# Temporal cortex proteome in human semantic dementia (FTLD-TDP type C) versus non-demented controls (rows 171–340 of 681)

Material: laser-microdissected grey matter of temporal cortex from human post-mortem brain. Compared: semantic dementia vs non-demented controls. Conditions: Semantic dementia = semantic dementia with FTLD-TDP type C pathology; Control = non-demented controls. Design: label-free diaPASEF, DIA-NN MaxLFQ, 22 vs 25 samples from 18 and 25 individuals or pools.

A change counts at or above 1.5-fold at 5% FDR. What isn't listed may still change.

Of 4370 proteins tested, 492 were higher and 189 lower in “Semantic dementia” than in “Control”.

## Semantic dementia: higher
Putative hydrolase DDAH2 (DDAH2) [O95865]  2.3-fold, 21/22 agree
Carboxymethylenebutenolidase homolog (CMBL) [Q96DG6]  2.3-fold, 19/22 agree
Sorbitol dehydrogenase (SORD) [Q00796]  2.3-fold, 18/22 agree
Flavin reductase (NADPH) (BLVRB) [P30043]  2.3-fold, 20/22 agree
Adenine phosphoribosyltransferase (APRT) [P07741]  2.3-fold, 19/22 agree
Prelamin-A/C (LMNA) [P02545]  2.3-fold, 21/22 agree
Adenylate cyclase type 8 (ADCY8) [P40145]  2.2-fold, 20/21 agree
Complement C4-B (C4B) [P0C0L5]  2.2-fold, 19/22 agree
Phosphoglucomutase-1 (PGM1) [P36871]  2.2-fold, 20/22 agree
Glutathione S-transferase Mu 1 (GSTM1/GSTM2/GSTM4) [P09488]  2.2-fold, 19/22 agree
Disheveled-associated activator of morphogenesis 2 (DAAM2) [Q86T65]  2.2-fold, 21/22 agree
Butyrophilin subfamily 3 member A3 (BTN3A3) [O00478]  2.2-fold, 22/22 agree
Calretinin (CALB2) [P22676]  2.2-fold, 20/22 agree
Filamin-A (FLNA) [P21333]  2.2-fold, 22/22 agree
Versican core protein (VCAN) [P13611]  2.2-fold, 22/22 agree
Retinol-binding protein 1 (RBP1) [P09455]  2.2-fold, 20/22 agree
Histone H1.10 (H1-10) [Q92522]  2.2-fold, 17/18 agree
Succinate--CoA ligase [GDP-forming] subunit beta, mitochondrial (SUCLG2) [Q96I99]  2.2-fold, 21/22 agree
Bifunctional epoxide hydrolase 2 (EPHX2) [P34913]  2.2-fold, 22/22 agree
Peptidyl-prolyl cis-trans isomerase A (PPIA) [P62937]  2.2-fold, 19/22 agree
Annexin A2 (ANXA2) [P07355]  2.2-fold, 19/22 agree
Fibrinogen alpha chain (FGA) [P02671]  2.2-fold, 21/22 agree
CD109 antigen (CD109) [Q6YHK3]  2.2-fold, 20/22 agree
Aldo-keto reductase family 1 member A1 (AKR1A1) [P14550]  2.2-fold, 20/22 agree
Isocitrate dehydrogenase [NADP] cytoplasmic (IDH1) [O75874]  2.2-fold, 18/22 agree
Dihydropyrimidinase-related protein 3 (DPYSL3) [Q14195]  2.2-fold, 19/22 agree
Gelsolin (GSN) [P06396]  2.1-fold, 19/22 agree
Fumarylacetoacetase (FAH) [P16930]  2.1-fold, 19/20 agree
Cytosol aminopeptidase (LAP3) [P28838]  2.1-fold, 20/22 agree
Serum paraoxonase/arylesterase 2 (PON2) [Q15165]  2.1-fold, 20/22 agree
Vimentin (VIM) [P08670]  2.1-fold, 20/22 agree
Protein RCC2 (RCC2) [Q9P258]  2.1-fold, 21/22 agree
Argininosuccinate synthase (ASS1) [P00966]  2.1-fold, 19/22 agree
Small conductance calcium-activated potassium channel protein 3 (KCNN3) [Q9UGI6]  2.1-fold, 20/22 agree
PH and SEC7 domain-containing protein 2 (PSD2) [Q9BQI7]  2.1-fold, 21/22 agree
Guanine nucleotide-binding protein subunit alpha-13 (GNA13) [Q14344]  2.1-fold, 21/22 agree
Histamine N-methyltransferase (HNMT) [P50135]  2.1-fold, 19/22 agree
Glutathione S-transferase Mu 3 (GSTM3) [P21266]  2.1-fold, 21/22 agree
Delta-aminolevulinic acid dehydratase (ALAD) [P13716]  2.1-fold, 21/22 agree
Phospholipase D2 (PLD2) [O14939]  2.1-fold, 20/22 agree
Talin-1 (TLN1) [Q9Y490]  2.1-fold, 22/22 agree
Neuroblast differentiation-associated protein AHNAK (AHNAK) [Q09666]  2.1-fold, 20/22 agree
Myosin light chain kinase, smooth muscle (MYLK) [Q15746]  2.1-fold, 22/22 agree
Immunoglobulin kappa constant (IGKC) [P01834]  2.1-fold, 19/22 agree
Thiosulfate sulfurtransferase (TST) [Q16762]  2.1-fold, 20/22 agree
Vasorin (VASN) [Q6EMK4]  2.1-fold, 13/14 agree
Fibrinogen gamma chain (FGG) [P02679]  2.1-fold, 20/22 agree
Lipoma-preferred partner (LPP) [Q93052]  2.1-fold, 20/22 agree
Glyoxylate reductase/hydroxypyruvate reductase (GRHPR) [Q9UBQ7]  2.1-fold, 19/22 agree
Heat shock-related 70 kDa protein 2 (HSPA2) [P54652]  2.1-fold, 19/22 agree
Lactoylglutathione lyase (GLO1) [Q04760]  2-fold, 16/22 agree
Cytosolic non-specific dipeptidase (CNDP2) [Q96KP4]  2-fold, 18/22 agree
Fibrinogen beta chain (FGB) [P02675]  2-fold, 19/22 agree
Splicing factor, proline- and glutamine-rich (SFPQ) [P23246]  2-fold, 19/22 agree
Carbonic anhydrase-related protein (CA8) [P35219]  2-fold, 18/21 agree
Integrin beta-1 (ITGB1) [P05556]  2-fold, 21/22 agree
E3 ubiquitin-protein ligase TRIM47 (TRIM47) [Q96LD4]  2-fold, 20/21 agree
Ferritin light chain (FTL) [P02792]  2-fold, 20/22 agree
Chloride intracellular channel protein 4 (CLIC4) [Q9Y696]  2-fold, 21/22 agree
Heterochromatin protein 1-binding protein 3 (HP1BP3) [Q5SSJ5]  2-fold, 21/22 agree
Amine oxidase [flavin-containing] B (MAOB) [P27338]  2-fold, 21/22 agree
Radixin (RDX) [P35241]  2-fold, 19/21 agree
ATP-dependent DNA helicase Q1 (RECQL) [P46063]  2-fold, 21/22 agree
Integrin alpha-6 (ITGA6) [P23229]  2-fold, 19/22 agree
Acidic leucine-rich nuclear phosphoprotein 32 family member B (ANP32B) [Q92688]  2-fold, 20/22 agree
PDZ and LIM domain protein 5 (PDLIM5) [Q96HC4]  2-fold, 21/22 agree
Nicotinate-nucleotide pyrophosphorylase [carboxylating] (QPRT) [Q15274]  2-fold, 18/21 agree
Beta-arrestin-1 (ARRB1) [P49407]  2-fold, 20/22 agree
Repulsive guidance molecule A (RGMA) [Q96B86]  2-fold, 21/22 agree
Protein-glutamine gamma-glutamyltransferase 2 (TGM2) [P21980]  2-fold, 19/22 agree
DNA repair nuclease/redox regulator APEX1 (APEX1) [P27695]  2-fold, 18/22 agree
Phosphoacetylglucosamine mutase (PGM3) [O95394]  2-fold, 19/22 agree
Cdc42 effector protein 4 (CDC42EP4) [Q9H3Q1]  2-fold, 20/22 agree
Solute carrier family 2, facilitated glucose transporter member 5 (SLC2A5) [P22732]  2-fold, 18/21 agree
2-oxoisovalerate dehydrogenase subunit alpha, mitochondrial (BCKDHA) [P12694]  2-fold, 20/22 agree
Vinculin (VCL) [P18206]  2-fold, 21/22 agree
Ubiquitin-fold modifier-conjugating enzyme 1 (UFC1) [Q9Y3C8]  2-fold, 20/21 agree
Ethylmalonyl-CoA decarboxylase (ECHDC1) [Q9NTX5]  2-fold, 19/22 agree
D-dopachrome decarboxylase (DDT) [P30046]  2-fold, 16/20 agree
Plexin-B1 (PLXNB1) [O43157]  2-fold, 21/22 agree
Sodium- and chloride-dependent glycine transporter 1 (SLC6A9) [P48067]  2-fold, 22/22 agree
Mitotic checkpoint protein BUB3 (BUB3) [O43684]  2-fold, 21/22 agree
Proteasome activator complex subunit 1 (PSME1) [Q06323]  2-fold, 20/22 agree
Ras GTPase-activating-like protein IQGAP1 (IQGAP1) [P46940]  2-fold, 21/22 agree
Fatty acid-binding protein 5 (FABP5) [Q01469]  2-fold, 17/22 agree

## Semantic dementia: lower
Protein kinase C delta type (PRKCD) [Q05655]  1.7-fold, 20/22 agree
Sorting nexin-32 (SNX32) [Q86XE0]  1.7-fold, 21/22 agree
Cell adhesion molecule 3 (CADM3) [Q8N126]  1.7-fold, 22/22 agree
Synaptosomal-associated protein 25 (SNAP25) [P60880]  1.7-fold, 22/22 agree
Voltage-dependent calcium channel gamma-2 subunit (CACNG2) [Q9Y698]  1.7-fold, 18/22 agree
Diacylglycerol kinase alpha (DGKA) [P23743]  1.7-fold, 20/22 agree
Endophilin-B2 (SH3GLB2) [Q9NR46]  1.6-fold, 22/22 agree
Calcium/calmodulin-dependent protein kinase kinase 2 (CAMKK2) [Q96RR4]  1.6-fold, 19/22 agree
Apolipoprotein E (APOE) [P02649]  1.6-fold, 20/22 agree
SH3 and multiple ankyrin repeat domains protein 2 (SHANK2) [Q9UPX8]  1.6-fold, 21/22 agree
Ras/Rap GTPase-activating protein SynGAP (SYNGAP1) [Q96PV0]  1.6-fold, 21/22 agree
Neurofilament light polypeptide (NEFL) [P07196]  1.6-fold, 18/22 agree
Alpha-internexin (INA) [Q16352]  1.6-fold, 19/22 agree
Rho guanine nucleotide exchange factor 2 (ARHGEF2) [Q92974]  1.6-fold, 20/22 agree
LIM domain only protein 7 (LMO7) [Q8WWI1]  1.6-fold, 21/22 agree
Glypican-1 (GPC1) [P35052]  1.6-fold, 20/22 agree
Calcium/calmodulin-dependent protein kinase type 1D (CAMK1D) [Q8IU85]  1.6-fold, 20/22 agree
Protein bassoon (BSN) [Q9UPA5]  1.6-fold, 22/22 agree
Calcium/calmodulin-dependent protein kinase type II subunit alpha (CAMK2A) [Q9UQM7]  1.6-fold, 19/22 agree
Syntaxin-1A (STX1A) [Q16623]  1.6-fold, 22/22 agree
Tumor protein D52 (TPD52) [P55327]  1.6-fold, 21/22 agree
Lysophospholipid acyltransferase LPCAT4 (LPCAT4) [Q643R3]  1.6-fold, 20/22 agree
Synapsin-3 (SYN3) [O14994]  1.6-fold, 19/22 agree
Disks large homolog 4 (DLG4) [P78352]  1.6-fold, 20/22 agree
Diacylglycerol kinase zeta (DGKZ) [Q13574]  1.6-fold, 19/22 agree
Tyrosine-protein phosphatase non-receptor type substrate 1 (SIRPA) [P78324]  1.6-fold, 22/22 agree
Protein FAM162A (FAM162A) [Q96A26]  1.6-fold, 20/22 agree
Reticulon-3 (RTN3) [O95197]  1.6-fold, 22/22 agree
Palmitoyltransferase ZDHHC5 (ZDHHC5) [Q9C0B5]  1.6-fold, 17/18 agree
Regulator of G-protein signaling 14 (RGS14) [O43566]  1.6-fold, 21/22 agree
MICOS complex subunit MIC25 (CHCHD6) [Q9BRQ6]  1.6-fold, 20/22 agree
Vesicle-associated membrane protein 1 (VAMP1) [P23763]  1.6-fold, 19/22 agree
Glia-derived nexin (SERPINE2) [P07093]  1.6-fold, 20/22 agree
Microtubule-associated protein 1A (MAP1A) [P78559]  1.6-fold, 20/22 agree
Transmembrane protein 132B (TMEM132B) [Q14DG7]  1.6-fold, 18/21 agree
Leukocyte surface antigen CD47 (CD47) [Q08722]  1.6-fold, 22/22 agree
Synaptotagmin-7 (SYT7) [O43581]  1.6-fold, 21/22 agree
MAP6 domain-containing protein 1 (MAP6D1) [Q9H9H5]  1.6-fold, 20/22 agree
Transmembrane protein 178B (TMEM178B) [H3BS89]  1.6-fold, 20/22 agree
Synaptic vesicle glycoprotein 2B (SV2B) [Q7L1I2]  1.6-fold, 20/22 agree
Seizure 6-like protein (SEZ6L) [Q9BYH1]  1.6-fold, 22/22 agree
Disintegrin and metalloproteinase domain-containing protein 11 (ADAM11) [O75078]  1.6-fold, 21/22 agree
Semaphorin-4D (SEMA4D) [Q92854]  1.6-fold, 22/22 agree
Vesicle-associated membrane protein 2 (VAMP2) [P63027]  1.6-fold, 21/22 agree
Leucine-rich repeat and fibronectin type III domain-containing protein 1 (LRFN1) [Q9P244]  1.6-fold, 20/21 agree
Kalirin (KALRN) [O60229]  1.6-fold, 21/21 agree
Voltage-gated potassium channel subunit beta-2 (KCNAB2) [Q13303]  1.6-fold, 20/22 agree
Voltage-dependent calcium channel beta subunit-associated regulatory protein (CBARP) [Q8N350]  1.6-fold, 20/21 agree
Coiled-coil domain-containing protein 92 (CCDC92) [Q53HC0]  1.6-fold, 20/22 agree
Adenylate cyclase type 9 (ADCY9) [O60503]  1.6-fold, 19/21 agree
Phospholipid phosphatase-related protein type 4 (PLPPR4) [Q7Z2D5]  1.6-fold, 16/16 agree
RasGAP-activating-like protein 1 (RASAL1) [O95294]  1.6-fold, 20/22 agree
Citron Rho-interacting kinase (CIT) [O14578]  1.6-fold, 19/22 agree
Ubiquitin-like protein 4A (UBL4A) [P11441]  1.6-fold, 17/21 agree
Protein EFR3 homolog B (EFR3B) [Q9Y2G0]  1.6-fold, 22/22 agree
Microtubule-associated protein 2 (MAP2) [P11137]  1.6-fold, 19/22 agree
Glutamate receptor 4 (GRIA4) [P48058]  1.6-fold, 21/22 agree
Abl interactor 2 (ABI2) [Q9NYB9]  1.6-fold, 21/22 agree
Phosphatidylinositol 4-phosphate 5-kinase type-1 gamma (PIP5K1C) [O60331]  1.6-fold, 22/22 agree
Adhesion G protein-coupled receptor B2 (ADGRB2) [O60241]  1.6-fold, 20/22 agree
Raftlin (RFTN1) [Q14699]  1.6-fold, 21/22 agree
Syntaxin-1B (STX1B) [P61266]  1.6-fold, 22/22 agree
Proline-rich transmembrane protein 1 (PRRT1) [Q99946]  1.6-fold, 19/22 agree
G protein-regulated inducer of neurite outgrowth 1 (GPRIN1) [Q7Z2K8]  1.6-fold, 20/22 agree
Sodium channel regulatory subunit beta-3 (SCN3B) [Q9NY72]  1.6-fold, 22/22 agree
Liprin-alpha-4 (PPFIA4) [O75335]  1.6-fold, 20/22 agree
Pigment epithelium-derived factor (SERPINF1) [P36955]  1.6-fold, 19/22 agree
T-cell immunomodulatory protein (ITFG1) [Q8TB96]  1.6-fold, 22/22 agree
Reticulon-1 (RTN1) [Q16799]  1.6-fold, 19/22 agree
Rabphilin-3A (RPH3A) [Q9Y2J0]  1.6-fold, 20/22 agree
Tumor protein D54 (TPD52L2) [O43399]  1.5-fold, 20/22 agree
Tetraspanin-7 (TSPAN7) [P41732]  1.5-fold, 19/22 agree
Ankyrin repeat and sterile alpha motif domain-containing protein 1B (ANKS1B) [Q7Z6G8]  1.5-fold, 20/22 agree
Phospholipid transfer protein C2CD2L (C2CD2L) [O14523]  1.5-fold, 20/22 agree
Calcium/calmodulin-dependent protein kinase type 1B (PNCK) [Q6P2M8]  1.5-fold, 20/22 agree
Beta-soluble NSF attachment protein (NAPB) [Q9H115]  1.5-fold, 19/22 agree
NADH dehydrogenase [ubiquinone] 1 beta subcomplex subunit 8, mitochondrial (NDUFB8) [O95169]  1.5-fold, 21/22 agree
Guanine nucleotide-binding protein G(I)/G(S)/G(O) subunit gamma-2 (GNG2) [P59768]  1.5-fold, 19/22 agree
Double C2-like domain-containing protein alpha (DOC2A) [Q14183]  1.5-fold, 19/22 agree
BTB/POZ domain-containing protein KCTD16 (KCTD16) [Q68DU8]  1.5-fold, 20/22 agree
Mitochondrial outer membrane protein SLC25A46 (SLC25A46) [Q96AG3]  1.5-fold, 20/22 agree
Receptor-type tyrosine-protein phosphatase-like N (PTPRN) [Q16849]  1.5-fold, 21/22 agree
Clathrin light chain A (CLTA) [P09496]  1.5-fold, 18/22 agree
Ras-specific guanine nucleotide-releasing factor 1 (RASGRF1) [Q13972]  1.5-fold, 21/22 agree
E3 ubiquitin-protein ligase NEDD4-like (NEDD4L) [Q96PU5]  1.5-fold, 22/22 agree